## Mitochondrial pyruvate carrier (MPC2) in Macaca fascicularis [G8F4T1]

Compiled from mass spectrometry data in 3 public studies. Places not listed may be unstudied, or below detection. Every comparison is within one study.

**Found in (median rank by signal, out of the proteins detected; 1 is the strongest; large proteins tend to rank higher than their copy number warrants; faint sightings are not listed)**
  sperm — #160 of 1500 (1 study)
  cerebral cortex — #1800 of 5300 (1 study)
  spinal cord — #1900 of 5200 (1 study)

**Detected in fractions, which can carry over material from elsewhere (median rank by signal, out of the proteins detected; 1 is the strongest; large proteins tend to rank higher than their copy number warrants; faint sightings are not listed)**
  cerebral cortex, synaptosomes — #1800 of 7900 (1 study)